## Mus musculus Katnal2 – Katanin p60 ATPase-containing subunit A-like 2 [Q9D3R6]

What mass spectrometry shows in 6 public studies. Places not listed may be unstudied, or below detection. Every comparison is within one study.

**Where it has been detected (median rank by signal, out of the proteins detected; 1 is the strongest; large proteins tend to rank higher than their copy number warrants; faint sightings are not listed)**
prostate	#1000 of 3100 (2 studies, 960 to 1000)
cone photoreceptors	#680 of 1100 (1 study)
spinal cord	#4200 of 6900 (1 study)
round spermatids	#4500 of 7000 (1 study)

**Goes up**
B cells purified from lymph nodes of adult C57BL/6 mice; anti-CD40 + IL-4 (40 h) vs naive: 1.8-fold (n=3)
B cells purified from lymph nodes of adult C57BL/6 mice; anti-IgM (40 h) vs naive: 2.3-fold (n=3)
B cells purified from lymph nodes of adult C57BL/6 mice; anti-IgM + anti-CD40 (40 h) vs naive: 2.1-fold (n=3)
B cells purified from lymph nodes of adult C57BL/6 mice; anti-IgM + anti-CD40 + IL-4 (40 h) vs naive: 2.4-fold (n=3)
B cells purified from lymph nodes of adult C57BL/6 mice; anti-IgM + IL-4 (40 h) vs naive: 2.1-fold (n=3)
sorted male germ cells from mouse testis; zygotene vs leptotene spermatocytes: quantified only in Zygotene (n=3)
sorted male germ cells from mouse testis; early pachytene vs zygotene spermatocytes: 3.5-fold (n=3)